**Rattus norvegicus Amyloid beta precursor like protein 2 (Aplp2)**

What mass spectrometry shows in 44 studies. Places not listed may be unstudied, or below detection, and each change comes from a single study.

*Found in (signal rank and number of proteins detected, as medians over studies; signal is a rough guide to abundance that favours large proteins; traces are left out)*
- cerebrospinal fluid | #160 of 730 (2 studies, 140 to 180)
- cardiac fibroblasts | #730 of 2800 (1 study)
- spermatocytes | #970 of 4300 (1 study)
- neurointermediate lobe of pituitary | #1600 of 7400 (2 studies, 1600 to 1700)
- spinal cord | #1700 of 6200 (3 studies, 880 to 2300)
- spermatids | #1500 of 4200 (1 study)
- lateral septum | #1500 of 3800 (1 study)
- visual cortex | #1100 of 1900 (1 study)
- testis | #2000 of 5600 (1 study)
- frontal cortex | #2000 of 5800 (2 studies, 1500 to 2500)
- kidney | #2300 of 6500 (2 studies, 1300 to 3200)
- INS-1 832/13 cells | #1600 of 3200 (1 study)
- hippocampus | #2300 of 6400 (4 studies, 1800 to 3000)
- PC12 cells | #1800 of 3900 (1 study)
- left atrium | #2300 of 5600 (1 study)
- INS-1E cells | #3100 of 10000 (1 study)
- lung | #2700 of 7600 (2 studies, 2000 to 3400)
- cortical neurons | #2200 of 4700 (1 study)
- Sertoli cells | #2200 of 4400 (1 study)
- cultured neuronal cells | #2700 of 6300 (1 study)
- right atrium | #2600 of 5700 (1 study)
- glomerulus | #2700 of 6200 (1 study)
- bone marrow mesenchymal stromal cells | #3200 of 7300 (1 study)
- NR8383 cells | #3100 of 6000 (1 study)
- cerebellar white matter | #2800 of 4900 (1 study)
- medial amygdala | #2700 of 4500 (1 study)
- cerebellum molecular layer | #3000 of 5100 (1 study)
- cardiomyocytes | #2700 of 4000 (3 studies, 1800 to 3600)
- heart | #3300 of 5700 (2 studies, 2900 to 3700)
- atrial cardiomyocytes | #3000 of 4400 (1 study)
- kidney tubules | #3600 of 5900 (1 study)
- liver | #3400 of 5200 (2 studies, 2000 to 4700)
- left ventricle | #3600 of 5400 (1 study)

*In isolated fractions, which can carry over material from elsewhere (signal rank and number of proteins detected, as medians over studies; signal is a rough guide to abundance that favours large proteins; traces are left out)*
- PC12 cells, culture medium | #140 of 1900 (1 study)
- cultured neuronal cells, culture medium | #240 of 2900 (1 study)
- INS-1E cells, membranes | #1500 of 9300 (1 study)
- L6 myoblasts, membranes | #1700 of 6200 (1 study)
- INS-1E cells, nucleus | #2600 of 9300 (1 study)

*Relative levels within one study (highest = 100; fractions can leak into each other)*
- left atrium 100, right atrium 59, left ventricle 27, right ventricle 20
- testis 100, lung 93, kidney 44
- fractions of INS-1E cells: membranes 100, nucleus 49, whole 40

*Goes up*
- membrane-enriched fraction of rat L6 myoblast cell line differentiated into myotubes; 7-day myotubes vs undifferentiated myoblasts: 1.9× (n=3)
- rat primary oligodendrocyte precursor cells differentiated into oligodendrocytes in culture for 72 h after siRNA electroporation; Fbxw7 siRNA knockdown vs non-targeting control siRNA: 1.5× (n=5)
- secreted proteins in the culture medium of rat PC12 cells; VAMP7 knockout vs wild type: 3.5× (n=3)

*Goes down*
- rat INS-1E insulinoma cells; thapsigargin 200 nM (4 h) vs untreated: 2.5× (n=2)
- rat INS-1E insulinoma cells; thapsigargin 200 nM (16 h) vs untreated: 2.6× (n=2)
- rat INS-1E insulinoma cells; thapsigargin 200 nM (24 h) vs untreated: 2.1× (n=2)
- rat alveolar macrophage NR8383 cells; iE-DAP with CDX vs iE-DAP alone: 1.6× (n=4)

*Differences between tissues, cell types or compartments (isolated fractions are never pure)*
- Rattus norvegicus; cardiac fibroblasts vs cardiomyocytes: 4.7× higher (n=3)
- femoral bone tissue of rats; defect callus with scaffold vs contralateral bone, non-diabetic rats, 21 days: 1.7× lower (n=4)
- Rattus norvegicus INS-1E cells; membrane fraction vs total lysate: 2× higher (n=3)
- heart tissue of rats; left atrium vs left ventricle: 3.7× higher (n=3)
- Rattus norvegicus; lung vs kidney: 1.8× higher (n=4)
- heart tissue of rats; right atrium vs right ventricle: 3× higher (n=3)
- Rattus norvegicus; testis vs kidney: 2.2× higher (n=4)